== Homo sapiens ABCA9 ATP-binding cassette sub-family A member 9 ==

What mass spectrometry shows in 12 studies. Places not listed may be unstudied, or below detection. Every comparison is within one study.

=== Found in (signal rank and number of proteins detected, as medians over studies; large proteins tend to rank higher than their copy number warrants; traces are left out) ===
* heart left ventricle | rank 1500 of 4000 (2 studies, 810 to 2200)
* temporal artery | rank 2300 of 4200 (1 study)
* colon organoids | rank 3500 of 7500 (1 study)
* thoracic aorta | rank 3500 of 6800 (1 study)
* transplanted colon organoids | rank 3600 of 6700 (1 study)
* occipital artery | rank 2900 of 4200 (1 study)
* iPSC-derived cardiomyocytes | rank 3600 of 6000 (1 study)
* valve interstitial cells | rank 4800 of 7600 (1 study)
* Merkel cell carcinoma xenograft tumor (Homo sapiens with Mus musculus) | rank 6100 of 11000 (1 study)

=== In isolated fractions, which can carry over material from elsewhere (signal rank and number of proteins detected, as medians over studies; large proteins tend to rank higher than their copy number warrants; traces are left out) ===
* pancreatic stellate cells, cell surface | rank 440 of 1800 (1 study)

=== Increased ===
* human A673 Ewing sarcoma cells; 3D culture vs 2D adherent culture, control shGFP cells: 1.3x (n=3)

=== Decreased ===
* human ASC/TERT1 adipose-derived mesenchymal stem cells carrying an empty vector; osteogenic induction for 14 days vs growth medium (day 0), mock control cells: 2.4x (n=3)
* adipocytes differentiated in culture from stromal vascular fraction cells of human subcutaneous adipose tissue; rosiglitazone vs solvent control: quantified only in solvent (n=7)